**BRCA1-A complex subunit RAP80 (Uimc1), Rattus norvegicus**

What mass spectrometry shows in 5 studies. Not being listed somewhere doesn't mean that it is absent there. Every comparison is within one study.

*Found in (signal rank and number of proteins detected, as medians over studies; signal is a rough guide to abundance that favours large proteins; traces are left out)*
- spermatocytes — #1400 of 4300 (1 study)
- spermatids — #2100 of 4200 (1 study)
- INS-1E cells — #4400 of 10000 (1 study)
- testis — #3500 of 5600 (1 study)
- heart primordium — #4900 of 7200 (1 study)
- primitive heart tube — #4900 of 7100 (1 study)
- bone marrow mesenchymal stromal cells — #5100 of 7300 (1 study)

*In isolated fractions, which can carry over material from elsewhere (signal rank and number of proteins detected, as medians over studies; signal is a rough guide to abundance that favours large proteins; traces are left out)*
- INS-1E cells, membranes — #2400 of 9300 (1 study)

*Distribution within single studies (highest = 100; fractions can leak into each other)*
- fractions of INS-1E cells: membranes 100, nucleus 47, whole 39, cytoplasm 8

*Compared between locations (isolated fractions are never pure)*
- cytoplasm vs total lysate [Rattus norvegicus INS-1E cells]: 6.1x lower (n=3)
- membrane fraction vs total lysate [Rattus norvegicus INS-1E cells]: 2.1x higher (n=3)